# brd4-a, Bromodomain-containing protein 4A in Xenopus laevis [Q08D75]

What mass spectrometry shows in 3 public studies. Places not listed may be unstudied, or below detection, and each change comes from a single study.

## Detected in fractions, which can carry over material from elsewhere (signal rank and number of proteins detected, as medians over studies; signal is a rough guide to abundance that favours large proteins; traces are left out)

egg extract, chromatin	#12 of 1100 (2 studies, 11 to 14)

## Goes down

sperm chromatin re-isolated from Xenopus laevis egg extract | UV-C irradiated DNA vs untreated DNA | 2.6x (n=4)
chromatin-bound proteins from sperm chromatin incubated in Xenopus laevis egg extract | Polk depletion vs mock depletion, on UV-C treated sperm chromatin | 1.7x (n=4)

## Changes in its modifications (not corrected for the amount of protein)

S313 phosphorylation (Q08D75): progesterone-matured Xenopus laevis oocytes injected with HA-TRIM21 mRNA | Gwl depletion vs control antibody, 4 h after germinal vesicle breakdown | quantified only in control GVBD+4h (n=5)
S314 phosphorylation (Q08D75): progesterone-matured Xenopus laevis oocytes injected with HA-TRIM21 mRNA | Gwl depletion vs control antibody, at germinal vesicle breakdown | quantified only in control GVBD (n=5)